**At4g31530 (NAD(P)-binding domain-containing protein) in Arabidopsis thaliana [AT4G31530]**

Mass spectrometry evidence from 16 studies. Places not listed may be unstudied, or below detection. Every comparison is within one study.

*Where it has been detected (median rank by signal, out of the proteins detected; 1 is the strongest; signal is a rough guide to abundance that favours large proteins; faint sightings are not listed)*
seedling: #1100 of 4900 (6 studies, 860 to 3100)
rosette: #1200 of 4600 (2 studies, 1100 to 1200)
leaf: #1000 of 2900 (4 studies, 890 to 1400)
seedling (Arabidopsis thaliana with Actinacidiphila bryophytorum): #1100 of 2400 (1 study)
seedling (Arabidopsis thaliana with Actinacidiphila cocklensis): #1100 of 2400 (1 study)
shoot: #1900 of 6100 (2 studies, 1200 to 2500)
whole plant: #2000 of 4800 (2 studies, 1600 to 2500)
leaf epidermis (Arabidopsis thaliana with Fusarium graminearum): #2100 of 3600 (1 study)
leaf epidermis: #2300 of 3700 (1 study)

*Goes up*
leaves of hydroponically grown Arabidopsis thaliana plants carrying dexamethasone-inducible HvCKX2 (DEX:CKX); cold (5 °C, 7 days) at low light vs 20 °C at standard light, both with dexamethasone: 2.9×
whole seedlings of Arabidopsis thaliana Col-0 grown 3 days in the dark; 24 h white light vs 0 h (etiolated): 2× (n=3)
whole seedlings of Arabidopsis thaliana Col-0 grown 3 days in the dark; 48 h white light vs 0 h (etiolated): 3.3× (n=3)
whole seedlings of Arabidopsis thaliana Col-0 grown 3 days in the dark; 72 h white light vs 0 h (etiolated): 3× (n=3)
whole seedlings of Arabidopsis thaliana Col-0 grown 3 days in the dark; 96 h white light vs 0 h (etiolated): 3.4× (n=3)

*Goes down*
seedlings of Arabidopsis thaliana Col-0; 150 mM NaCl for 2 days vs untreated, in Col-0: 1.7× (n=3)
Arabidopsis thaliana plants; carbon starvation vs control with carbon, in atg5 knockout: 2.4× (n=4)
Arabidopsis thaliana plants; nitrogen starvation vs control with nitrogen, in atg5 knockout: 2.3× (n=4)
Arabidopsis thaliana plants; carbon starvation vs control with carbon, in atg7 knockout: 2.4× (n=4)
Arabidopsis thaliana plants; carbon starvation vs control with carbon, in atg8 nine-gene mutant: 2× (n=4)